murE (UDP-N-acetylmuramoyl-L-alanyl-D-glutamate--L-lysine ligase), Staphylococcus aureus [Q2FZP6]

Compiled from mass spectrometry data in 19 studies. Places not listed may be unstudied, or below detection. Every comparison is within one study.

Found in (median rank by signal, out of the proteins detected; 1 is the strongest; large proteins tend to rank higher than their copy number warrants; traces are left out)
- cultured cells — rank 530 of 1400 (19 studies, middle half 470 to 670)

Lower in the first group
- 16 h vs 3 h of growth, in cells of Staphylococcus aureus USA300 LAC grown in TSB: 1.6x (n=4)
- 6 h vs 3 h of growth, in secreted proteins from Staphylococcus aureus USA300 LAC cultures grown in TSB: 2x (n=4)